**Asn-Ile**

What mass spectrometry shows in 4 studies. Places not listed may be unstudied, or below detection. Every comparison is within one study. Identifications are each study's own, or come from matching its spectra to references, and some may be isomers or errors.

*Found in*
• cultured cells (Eggerthella lenta)	1 study
• cultured cells (Fusobacterium nucleatum)	1 study
• jejunum lumen (Homo sapiens)	1 study
• feces (Homo sapiens)	1 study
• intestinal lumen (Homo sapiens)	1 study
• stool (Homo sapiens)	1 study

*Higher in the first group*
• age 2 months vs birth — feces of infants and young children — 3.1-fold (n=40)
• age 6 months vs birth — feces of infants and young children — 3.1-fold (n=40)
• age 24 months vs birth — feces of infants and young children — 2.7-fold (n=40)